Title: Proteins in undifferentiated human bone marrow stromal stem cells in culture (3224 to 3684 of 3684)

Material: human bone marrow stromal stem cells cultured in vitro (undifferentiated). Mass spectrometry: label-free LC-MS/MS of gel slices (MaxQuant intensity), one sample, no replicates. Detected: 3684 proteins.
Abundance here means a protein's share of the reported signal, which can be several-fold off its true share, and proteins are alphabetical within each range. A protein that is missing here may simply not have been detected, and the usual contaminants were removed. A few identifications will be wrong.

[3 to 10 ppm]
• ACAD11 – Acyl-CoA dehydrogenase family member 11
• ACSS2 – Acetyl-coenzyme A synthetase, cytoplasmic
• AFG2A – ATPase family gene 2 protein homolog A
• AGPAT1 – 1-acyl-sn-glycerol-3-phosphate acyltransferase alpha
• AIFM2 – Ferroptosis suppressor protein 1
• ANO6 – Anoctamin-6
• APOBEC3C/APOBEC3F/APOBEC3D – DNA dC->dU-editing enzyme APOBEC-3C
• ARFIP2 – Arfaptin-2
• ATP6V1F – V-type proton ATPase subunit F
• AVEN – Cell death regulator Aven
• AZGP1 – Zinc-alpha-2-glycoprotein
• BAK1 – Bcl-2 homologous antagonist/killer
• BCAR3 – Breast cancer anti-estrogen resistance protein 3
• BRCA2 – Breast cancer type 2 susceptibility protein
• BRIX1 – Ribosome biogenesis protein BRX1 homolog
• C11orf68 – UPF0696 protein C11orf68
• C1GALT1 – Glycoprotein-N-acetylgalactosamine 3-beta-galactosyltransferase 1
• CCDC9 – Coiled-coil domain-containing protein 9
• CCN1 – CCN family member 1
• CCNYL1 – Cyclin-Y-like protein 1
• CDH6 – Cadherin-6
• CDK4 – Cyclin-dependent kinase 4
• CGGBP1 – CGG triplet repeat-binding protein 1
• COG3 – Conserved oligomeric Golgi complex subunit 3
• CYB5A – Cytochrome b5
• CYBC1 – Cytochrome b-245 chaperone 1
• DES – Desmin
• DNAJB2 – DnaJ homolog subfamily B member 2
• DNAJC16 – DnaJ homolog subfamily C member 16
• DNAJC2 – DnaJ homolog subfamily C member 2
• EFEMP1 – EGF-containing fibulin-like extracellular matrix protein 1
• ERG28 – Ergosterol biosynthetic protein 28 homolog
• ERGIC2 – Endoplasmic reticulum-Golgi intermediate compartment protein 2
• EXOSC8 – Exosome complex component RRP43
• GMPR2/GMPR – GMP reductase 2
• GSTZ1 – Maleylacetoacetate isomerase
• HDAC6 – Protein deacetylase HDAC6
• HELZ2 – 3'-5' exoribonuclease HELZ2
• HSPA14 – Heat shock 70 kDa protein 14
• IFI35 – Interferon-induced 35 kDa protein
• INTS7 – Integrator complex subunit 7
• KGD4 – Alpha-ketoglutarate dehydrogenase component 4
• KLK10 – Kallikrein-10
• LARP7 – La-related protein 7
• LIPA – Lysosomal acid lipase/cholesteryl ester hydrolase
• LLGL1 – Lethal(2) giant larvae protein homolog 1
• LTBP2 – Latent-transforming growth factor beta-binding protein 2
• LYZ – Lysozyme C
• MACROH2A1 – Core histone macro-H2A.1
• MAEA – E3 ubiquitin-protein transferase MAEA
• MAN1A2 – Mannosyl-oligosaccharide 1,2-alpha-mannosidase IB
• MAT2B – Methionine adenosyltransferase 2 subunit beta
• MED11 – Mediator of RNA polymerase II transcription subunit 11
• MFSD10 – Major facilitator superfamily domain-containing protein 10
• MGAT1 – Alpha-1,3-mannosyl-glycoprotein 2-beta-N-acetylglucosaminyltransferase
• MIOS – GATOR2 complex protein MIOS
• MRAS – Ras-related protein M-Ras
• MRPL24 – Large ribosomal subunit protein uL24m
• MRPL45 – Large ribosomal subunit protein mL45
• MRPL53 – Large ribosomal subunit protein mL53
• MRPS15 – Small ribosomal subunit protein uS15m
• MRPS35 – Small ribosomal subunit protein mS35
• MYL6B – Myosin light chain 6B
• NCAPD3 – Condensin-2 complex subunit D3
• NCKIPSD – NCK-interacting protein with SH3 domain
• NDUFAF3 – NADH dehydrogenase [ubiquinone] 1 alpha subcomplex assembly factor 3
• NDUFAF7 – Protein arginine methyltransferase NDUFAF7, mitochondrial
• NECTIN3 – Nectin-3
• NIPSNAP2 – Protein NipSnap homolog 2
• NUDT19 – Acyl-coenzyme A diphosphatase NUDT19
• OAS3 – 2'-5'-oligoadenylate synthase 3
• PARN – Poly(A)-specific ribonuclease PARN
• PCNP – PEST proteolytic signal-containing nuclear protein
• PIP4K2C – Phosphatidylinositol 5-phosphate 4-kinase type-2 gamma
• POLE3 – DNA polymerase epsilon subunit 3
• POLR2C – DNA-directed RNA polymerase II subunit RPB3
• PPIL3 – Peptidyl-prolyl cis-trans isomerase-like 3
• PTPN12 – Tyrosine-protein phosphatase non-receptor type 12
• PTRH1 – Peptidyl-tRNA hydrolase
• PUM1 – Pumilio homolog 1
• PYCARD – Apoptosis-associated speck-like protein containing a CARD
• Q6ZSR9 – Uncharacterized protein FLJ45252
• RAB24 – Ras-related protein Rab-24
• RAB4B – Ras-related protein Rab-4B
• RAC2 – Ras-related C3 botulinum toxin substrate 2
• RAD21 – Double-strand-break repair protein rad21 homolog
• RALBP1 – RalA-binding protein 1
• RASA3 – Ras GTPase-activating protein 3
• RPS28 – Small ribosomal subunit protein eS28
• RPS4Y1 – Small ribosomal subunit protein eS4, Y isoform 1
• SIRT2 – NAD-dependent protein deacetylase sirtuin-2
• SLC4A1AP – Kanadaptin
• SNX18 – Sorting nexin-18
• SRP9 – Signal recognition particle 9 kDa protein
• SRPK1 – SRSF protein kinase 1
• SSH3 – Protein phosphatase Slingshot homolog 3
• TBC1D10B – TBC1 domain family member 10B
• TBCC – Tubulin-specific chaperone C
• TBPL1 – TATA box-binding protein-like 1
• THBS2 – Thrombospondin-2
• TIMM21 – Mitochondrial import inner membrane translocase subunit Tim21
• TOMM6 – Mitochondrial import receptor subunit TOM6 homolog
• TRAPPC11 – Trafficking protein particle complex subunit 11
• TRPV2 – Transient receptor potential cation channel subfamily V member 2
• TXNRD2 – Thioredoxin reductase 2, mitochondrial
• UFM1 – Ubiquitin-fold modifier 1
• URB1 – Nucleolar pre-ribosomal-associated protein 1
• USE1 – Vesicle transport protein USE1
• VMA22 – Vacuolar ATPase assembly protein VMA22
• WDFY3 – WD repeat and FYVE domain-containing protein 3
• ZBTB8OS – Protein archease
• ZC3H7B – Zinc finger CCCH domain-containing protein 7B
• ZNF622 – Cytoplasmic 60S subunit biogenesis factor ZNF622

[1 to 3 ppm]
• AAAS – Aladin
• AAMDC – Mth938 domain-containing protein
• ABCB10 – ATP-binding cassette sub-family B member 10, mitochondrial
• ABCB7 – Iron-sulfur clusters transporter ABCB7, mitochondrial
• ACBD6 – Acyl-CoA-binding domain-containing protein 6
• ACE – Angiotensin-converting enzyme
• AGL – Glycogen debranching enzyme
• ANAPC2 – Anaphase-promoting complex subunit 2
• ANKRD28 – Serine/threonine-protein phosphatase 6 regulatory ankyrin repeat subunit A
• ANXA11 – Annexin A11
• APP – Amyloid-beta precursor protein
• ARFRP1 – ADP-ribosylation factor-related protein 1
• ARHGAP5 – Rho GTPase-activating protein 5
• ARHGEF12 – Rho guanine nucleotide exchange factor 12
• ARL6 – ADP-ribosylation factor-like protein 6
• ARMC1 – Armadillo repeat-containing protein 1
• ASAP1 – Arf-GAP with SH3 domain, ANK repeat and PH domain-containing protein 1
• ASH2L – Set1/Ash2 histone methyltransferase complex subunit ASH2
• ATP6V0A1 – V-type proton ATPase 116 kDa subunit a 1
• B2M – Beta-2-microglobulin
• BABAM1 – BRISC and BRCA1-A complex member 1
• BAZ1A – Bromodomain adjacent to zinc finger domain protein 1A
• BAZ1B – Tyrosine-protein kinase BAZ1B
• BCL2L1 – Bcl-2-like protein 1
• BCS1L – Mitochondrial chaperone BCS1
• BNIP3 – BCL2/adenovirus E1B 19 kDa protein-interacting protein 3
• BPNT1 – 3'(2'),5'-bisphosphate nucleotidase 1
• C11orf54 – Ester hydrolase C11orf54
• C2CD5 – C2 domain-containing protein 5
• C3 – Complement C3
• CAMK1 – Calcium/calmodulin-dependent protein kinase type 1
• CAMLG – Guided entry of tail-anchored proteins factor CAMLG
• CARD19 – Caspase recruitment domain-containing protein 19
• CARMIL1 – F-actin-uncapping protein LRRC16A
• CCN2 – CCN family member 2
• CD46 – Membrane cofactor protein
• CDKAL1 – Threonylcarbamoyladenosine tRNA methylthiotransferase
• CDKN2AIP – CDKN2A-interacting protein
• CEBPZ – CCAAT/enhancer-binding protein zeta
• CEP97 – Centrosomal protein of 97 kDa
• CERT1 – Ceramide transfer protein
• CFAP410 – Cilia- and flagella-associated protein 410
• CHCHD1 – Small ribosomal subunit protein mS37
• CHD1L – Chromodomain-helicase-DNA-binding protein 1-like
• CHPF2 – Chondroitin sulfate glucuronyltransferase
• CHURC1 – Protein Churchill
• CIAO2A – Cytosolic iron-sulfur assembly component 2A
• COG5 – Conserved oligomeric Golgi complex subunit 5
• COL4A2 – Collagen alpha-2(IV) chain
• COX4I1 – Cytochrome c oxidase subunit 4 isoform 1, mitochondrial
• COX6B1 – Cytochrome c oxidase subunit 6B1
• COX6C – Cytochrome c oxidase subunit 6C
• CRIM1 – Cysteine-rich motor neuron 1 protein
• CROT – Peroxisomal carnitine O-octanoyltransferase
• CTCFL – Transcriptional repressor CTCFL
• CUX1 – Homeobox protein cut-like 1
• DAG1 – Dystroglycan 1
• DBI – Acyl-CoA-binding protein
• DCAKD – Dephospho-CoA kinase domain-containing protein
• DDR2 – Discoidin domain-containing receptor 2
• DDX39A – ATP-dependent RNA helicase DDX39A
• DKC1 – H/ACA ribonucleoprotein complex subunit DKC1
• DMAC2 – Distal membrane-arm assembly complex protein 2
• DNAJB6 – DnaJ homolog subfamily B member 6
• DNAJC5 – DnaJ homolog subfamily C member 5
• DNASE2 – Deoxyribonuclease-2-alpha
• DOCK1 – Dedicator of cytokinesis protein 1
• DPM3 – Dolichol-phosphate mannosyltransferase subunit 3
• DPY19L2/DPY19L1 – Probable C-mannosyltransferase DPY19L2
• DRAP1 – Dr1-associated corepressor
• DYNLRB1 – Dynein light chain roadblock-type 1
• EIF2AK4 – eIF-2-alpha kinase GCN2
• EIF2B3 – Translation initiation factor eIF2B subunit gamma
• EIF4G3 – Eukaryotic translation initiation factor 4 gamma 3
• EMC10 – ER membrane protein complex subunit 10
• EML1 – Echinoderm microtubule-associated protein-like 1
• EPPK1 – Epiplakin
• ERBIN – Erbin
• ERLEC1 – Endoplasmic reticulum lectin 1
• EXOC6B – Exocyst complex component 6B
• FAM162A – Protein FAM162A
• FGF2 – Fibroblast growth factor 2
• FLRT2 – Leucine-rich repeat transmembrane protein FLRT2
• FRG1 – Protein FRG1
• GALM – Galactose mutarotase
• GALNT10 – Polypeptide N-acetylgalactosaminyltransferase 10
• GIT2 – ARF GTPase-activating protein GIT2
• GMDS – GDP-mannose 4,6 dehydratase
• GNL2 – Nucleolar GTP-binding protein 2
• GNPDA2 – Glucosamine-6-phosphate deaminase 2
• GOLGA7 – Golgin subfamily A member 7
• GPX4 – Phospholipid hydroperoxide glutathione peroxidase GPX4
• GPX7 – Glutathione peroxidase 7
• GTPBP10 – GTP-binding protein 10
• HAUS5 – HAUS augmin-like complex subunit 5
• HEATR1 – HEAT repeat-containing protein 1
• HEATR5A – HEAT repeat-containing protein 5A
• HIKESHI – Protein Hikeshi
• HLA-E – HLA class I histocompatibility antigen, alpha chain E
• HMBS – Porphobilinogen deaminase
• HSDL1 – Inactive hydroxysteroid dehydrogenase-like protein 1
• ICAM1 – Intercellular adhesion molecule 1
• IKBKG – NF-kappa-B essential modulator
• INPP1 – Inositol polyphosphate 1-phosphatase
• INTS15 – Integrator complex subunit 15
• INTS3 – Integrator complex subunit 3
• ISCA2 – Iron-sulfur cluster assembly 2 homolog, mitochondrial
• ITGA7 – Integrin alpha-7
• KIF1B/KIF1A – Kinesin-like protein KIF1B
• KIF1C – Kinesin-like protein KIF1C
• L2HGDH – L-2-hydroxyglutarate dehydrogenase, mitochondrial
• LPAR1 – Lysophosphatidic acid receptor 1
• LSM1 – U6 snRNA-associated Sm-like protein LSm1
• LSM3 – U6 snRNA-associated Sm-like protein LSm3
• LYAR – Cell growth-regulating nucleolar protein
• LYRM4 – LYR motif-containing protein 4
• MAGT1 – Dolichyl-diphosphooligosaccharide--protein glycosyltransferase subunit MAGT1
• MAP1S – Microtubule-associated protein 1S
• MCUR1 – Mitochondrial calcium uniporter regulator 1
• MED24 – Mediator of RNA polymerase II transcription subunit 24
• MED30 – Mediator of RNA polymerase II transcription subunit 30
• MED31 – Mediator of RNA polymerase II transcription subunit 31
• METTL5 – rRNA N(6)-adenosine-methyltransferase METTL5
• MICOS13 – MICOS complex subunit MIC13
• MICU2 – Calcium uptake protein 2, mitochondrial
• MIEN1 – Migration and invasion enhancer 1
• MIX23 – Protein MIX23
• MME – Neprilysin
• MORF4L1 – Mortality factor 4-like protein 1
• MPC2 – Mitochondrial pyruvate carrier 2
• MPDU1 – Mannose-P-dolichol utilization defect 1 protein
• MPI – Mannose-6-phosphate isomerase
• MRI1 – Methylthioribose-1-phosphate isomerase
• MRPL33 – Large ribosomal subunit protein bL33m
• MRPL40 – Large ribosomal subunit protein mL40
• MRPL50 – Large ribosomal subunit protein mL50
• MRPS11 – Small ribosomal subunit protein uS11m
• MRPS18A – Large ribosomal subunit protein mL66
• MRPS5 – Small ribosomal subunit protein uS5m
• MRPS9 – Small ribosomal subunit protein uS9m
• MSH3 – DNA mismatch repair protein Msh3
• MTMR12 – Myotubularin-related protein 12
• NAT1 – Arylamine N-acetyltransferase 1
• NCAPG2 – Condensin-2 complex subunit G2
• NCOR2 – Nuclear receptor corepressor 2
• NDUFB1 – NADH dehydrogenase [ubiquinone] 1 beta subcomplex subunit 1
• NDUFB3 – NADH dehydrogenase [ubiquinone] 1 beta subcomplex subunit 3
• NDUFB8 – NADH dehydrogenase [ubiquinone] 1 beta subcomplex subunit 8, mitochondrial
• NEDD4/NEDD4L – E3 ubiquitin-protein ligase NEDD4
• NELFCD – Negative elongation factor C/D
• NLE1 – Notchless protein homolog 1
• NOC4L – Nucleolar complex protein 4 homolog
• NOL3 – Nucleolar protein 3
• NT5DC2 – 5'-nucleotidase domain-containing protein 2
• NUCKS1 – Nuclear ubiquitous casein and cyclin-dependent kinase substrate 1
• NUS1 – Dehydrodolichyl diphosphate synthase complex subunit NUS1
• ORC5 – Origin recognition complex subunit 5
• ORMDL3 – ORM1-like protein 3
• OSBPL9 – Oxysterol-binding protein-related protein 9
• OXA1L – Mitochondrial inner membrane protein OXA1L
• PARG – Poly(ADP-ribose) glycohydrolase
• PCBD1 – Pterin-4-alpha-carbinolamine dehydratase
• PCCB – Propionyl-CoA carboxylase beta chain, mitochondrial
• PDCL – Phosducin-like protein
• PDHX – Pyruvate dehydrogenase protein X component, mitochondrial
• PHLDA3 – Pleckstrin homology-like domain family A member 3
• PHPT1 – 14 kDa phosphohistidine phosphatase
• PIGK – GPI-anchor transamidase
• PKP1 – Plakophilin-1
• PLA2G15 – Lysosomal phospholipase A and acyltransferase
• PLXND1 – Plexin-D1
• PNKD – Probable thioesterase PNKD
• PNMA2 – Paraneoplastic antigen Ma2
• POLE4 – DNA polymerase epsilon subunit 4
• PPCDC – Phosphopantothenoylcysteine decarboxylase
• PPIE – Peptidyl-prolyl cis-trans isomerase E
• PPIH – Peptidyl-prolyl cis-trans isomerase H
• PPP1R10 – Serine/threonine-protein phosphatase 1 regulatory subunit 10
• PPP4R1 – Serine/threonine-protein phosphatase 4 regulatory subunit 1
• PPP4R2 – Serine/threonine-protein phosphatase 4 regulatory subunit 2
• PPP6R1 – Serine/threonine-protein phosphatase 6 regulatory subunit 1
• PRPH2 – Peripherin-2
• PTPRS – Receptor-type tyrosine-protein phosphatase S
• PUDP – Pseudouridine-5'-phosphatase
• PUM3 – Pumilio homolog 3
• PUS1 – Pseudouridylate synthase 1 homolog
• PXMP2 – Peroxisomal membrane protein 2
• QRICH1 – Transcriptional regulator QRICH1
• RAB27B – Ras-related protein Rab-27B
• RAB4A – Ras-related protein Rab-4A
• RAB6B – Ras-related protein Rab-6B
• RABGAP1L – Rab GTPase-activating protein 1-like
• RAP1A – Ras-related protein Rap-1A
• RBBP9 – Serine hydrolase RBBP9
• RBM15 – RNA-binding protein 15
• RCAN1 – Calcipressin-1
• REEP4 – Receptor expression-enhancing protein 4
• RIDA – 2-iminobutanoate/2-iminopropanoate deaminase
• RNASEH2A – Ribonuclease H2 subunit A
• RNF114 – E3 ubiquitin-protein ligase RNF114
• RNF170 – E3 ubiquitin-protein ligase RNF170
• RPS27 – Small ribosomal subunit protein eS27
• RPS29 – Small ribosomal subunit protein uS14
• RUFY3 – Protein RUFY3
• SAAL1 – Protein SAAL1
• SBNO1 – Protein strawberry notch homolog 1
• SDR39U1 – Epimerase family protein SDR39U1
• SEC11C – Signal peptidase complex catalytic subunit SEC11C
• SESTD1 – SEC14 domain and spectrin repeat-containing protein 1
• SIRPA – Tyrosine-protein phosphatase non-receptor type substrate 1
• SIRT3 – NAD-dependent protein deacetylase sirtuin-3, mitochondrial
• SLC12A2 – Solute carrier family 12 member 2
• SLC16A2 – Monocarboxylate transporter 8
• SLC35A4 – SLC35A4 upstream open reading frame protein
• SLMAP – Sarcolemmal membrane-associated protein
• SMAP2 – Stromal membrane-associated protein 2
• SNRPC – U1 small nuclear ribonucleoprotein C
• SNRPF – Small nuclear ribonucleoprotein F
• SNRPG/SNRPGP15 – Small nuclear ribonucleoprotein G
• SORT1 – Sortilin
• SP100 – Nuclear autoantigen Sp-100
• SPOUT1 – 28S rRNA (uridine-N(3))-methyltransferase
• SPRYD7 – SPRY domain-containing protein 7
• SQLE – Squalene monooxygenase
• SRPK2 – SRSF protein kinase 2
• STARD3NL – STARD3 N-terminal-like protein
• STX18 – Syntaxin-18
• SUGP2 – SURP and G-patch domain-containing protein 2
• SUN1 – SUN domain-containing protein 1
• SURF1 – Surfeit locus protein 1
• SYAP1 – Synapse-associated protein 1
• TAB1 – TGF-beta-activated kinase 1 and MAP3K7-binding protein 1
• TBC1D13 – TBC1 domain family member 13
• TBC1D8B – TBC1 domain family member 8B
• TCOF1 – Treacle protein
• TCP11L1 – T-complex protein 11-like protein 1
• TELO2 – Telomere length regulation protein TEL2 homolog
• THADA – tRNA (32-2'-O)-methyltransferase regulator THADA
• THTPA – Thiamine-triphosphatase
• TIMM13 – Mitochondrial import inner membrane translocase subunit Tim13
• TIMM17B – Mitochondrial import inner membrane translocase subunit Tim17-B
• TK2 – Thymidine kinase 2, mitochondrial
• TLK1/TLK2 – Serine/threonine-protein kinase tousled-like 1
• TMED3 – Transmembrane emp24 domain-containing protein 3
• TMEM230 – Transmembrane protein 230
• TMEM59 – Transmembrane protein 59
• TMSB4X – Thymosin beta-4
• TNFRSF12A – Tumor necrosis factor receptor superfamily member 12A
• TNS3 – Tensin-3
• TOP2A – DNA topoisomerase 2-alpha
• TPRKB – EKC/KEOPS complex subunit TPRKB
• TRADD – Tumor necrosis factor receptor type 1-associated DEATH domain protein
• TRAF2 – TNF receptor-associated factor 2
• TRAPPC1 – Trafficking protein particle complex subunit 1
• TRIP6 – Thyroid receptor-interacting protein 6
• TRMT1 – tRNA (guanine(26)-N(2))-dimethyltransferase
• TRNT1 – CCA tRNA nucleotidyltransferase 1, mitochondrial
• TSEN34 – tRNA-splicing endonuclease subunit Sen34
• TTC13 – Tetratricopeptide repeat protein 13
• TUBGCP3 – Gamma-tubulin complex component 3
• TUSC3 – Dolichyl-diphosphooligosaccharide--protein glycosyltransferase subunit TUSC3
• U2AF2 – Splicing factor U2AF 65 kDa subunit
• UAP1L1 – UDP-N-acetylhexosamine pyrophosphorylase-like protein 1
• UBL4A – Ubiquitin-like protein 4A
• UBR1 – E3 ubiquitin-protein ligase UBR1
• UBTD1/UBTD2 – Ubiquitin domain-containing protein 1
• UBXN7 – UBX domain-containing protein 7
• UQCRH – Cytochrome b-c1 complex subunit 6, mitochondrial
• URB2 – Unhealthy ribosome biogenesis protein 2 homolog
• UTP25 – U3 small nucleolar RNA-associated protein 25 homolog
• VCAM1 – Vascular cell adhesion protein 1
• VPS13A – Intermembrane lipid transfer protein VPS13A
• VPS26B – Vacuolar protein sorting-associated protein 26B
• VPS26C – Vacuolar protein sorting-associated protein 26C
• VPS39 – Vam6/Vps39-like protein
• VPS41 – Vacuolar protein sorting-associated protein 41 homolog
• VPS53 – Vacuolar protein sorting-associated protein 53 homolog
• VPS8 – Vacuolar protein sorting-associated protein 8 homolog
• WASL – Actin nucleation-promoting factor WASL
• WBP11 – WW domain-binding protein 11
• WDR4 – tRNA (guanine-N(7)-)-methyltransferase non-catalytic subunit WDR4
• WNT5B – Protein Wnt-5b
• YRDC – Threonylcarbamoyl-AMP synthase
• ZFR – Zinc finger RNA-binding protein
• ZWILCH – Protein zwilch homolog

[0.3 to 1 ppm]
• AASS – Alpha-aminoadipic semialdehyde synthase, mitochondrial
• ACIN1 – Apoptotic chromatin condensation inducer in the nucleus
• AGO2 – Protein argonaute-2
• AHCTF1 – Protein ELYS
• ALPL – Alkaline phosphatase, tissue-nonspecific isozyme
• ANKRD44 – Serine/threonine-protein phosphatase 6 regulatory ankyrin repeat subunit B
• ANTXR1 – Anthrax toxin receptor 1
• APLP2 – Amyloid beta precursor like protein 2
• ARHGEF40 – Rho guanine nucleotide exchange factor 40
• ARL15 – ADP-ribosylation factor-like protein 15
• ATP5IF1 – ATPase inhibitor, mitochondrial
• ATP5PF – ATP synthase peripheral stalk subunit F6, mitochondrial
• BANF1 – Barrier-to-autointegration factor
• BRK1 – Protein BRICK1
• C1orf198 – Uncharacterized protein C1orf198
• CALHM5 – Calcium homeostasis modulator protein 5
• CAMK2G – Calcium/calmodulin-dependent protein kinase type II subunit gamma
• CEP170 – Centrosomal protein of 170 kDa
• CPSF4 – Cleavage and polyadenylation specificity factor subunit 4
• CTDSP1 – Carboxy-terminal domain RNA polymerase II polypeptide A small phosphatase 1
• CYP1B1 – Cytochrome P450 1B1
• DCLK1 – Serine/threonine-protein kinase DCLK1
• DDX19B – ATP-dependent RNA helicase DDX19B
• DENND4C – DENN domain-containing protein 4C
• DPYD – Dihydropyrimidine dehydrogenase [NADP(+)]
• ENY2 – Transcription and mRNA export factor ENY2
• ERCC3 – General transcription and DNA repair factor IIH helicase/translocase subunit XPB
• ERMP1 – Endoplasmic reticulum metallopeptidase 1
• GFM2 – Ribosome-releasing factor 2, mitochondrial
• GJA1 – Gap junction alpha-1 protein
• HEATR5B – HEAT repeat-containing protein 5B
• HIF1AN – Hypoxia-inducible factor 1-alpha inhibitor
• LPGAT1 – Acyl-CoA:lysophosphatidylglycerol acyltransferase 1
• LRP10 – Low-density lipoprotein receptor-related protein 10
• MAN2A2 – Alpha-mannosidase 2x
• MED4 – Mediator of RNA polymerase II transcription subunit 4
• MGMT – Methylated-DNA--protein-cysteine methyltransferase
• MICOS10 – MICOS complex subunit MIC10
• MON1B – Vacuolar fusion protein MON1 homolog B
• MRPS16 – Small ribosomal subunit protein bS16m
• NCK1 – SH2/SH3 adapter protein NCK1
• NIF3L1 – NIF3-like protein 1
• NUDT2 – Bis(5'-nucleosyl)-tetraphosphatase [asymmetrical]
• OCC1 – Overexpressed in colon carcinoma 1 protein
• PEX14 – Peroxisomal membrane protein PEX14
• SDC2 – Syndecan-2
• SDC4 – Syndecan-4
• SERF2 – Small EDRK-rich factor 2
• SFT2D2 – Vesicle transport protein SFT2B
• SOS1 – Son of sevenless homolog 1
• SUMO1/SUMO1P1 – Small ubiquitin-related modifier 1
• TCAF1 – TRPM8 channel-associated factor 1
• TCF25 – Ribosome quality control complex subunit TCF25
• THEM6 – Protein THEM6
• TIMM8B – Mitochondrial import inner membrane translocase subunit Tim8 B
• TMEM256 – Transmembrane protein 256
• TMEM63A – Mechanosensitive cation channel TMEM63A
• TMT1A – Thiol S-methyltransferase TMT1A
• TP53I11 – Tumor protein p53-inducible protein 11
• TRAPPC12 – Trafficking protein particle complex subunit 12
• TRAPPC6B – Trafficking protein particle complex subunit 6B
• TXN2 – Thioredoxin, mitochondrial

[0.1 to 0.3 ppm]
• GAR1 – H/ACA ribonucleoprotein complex subunit 1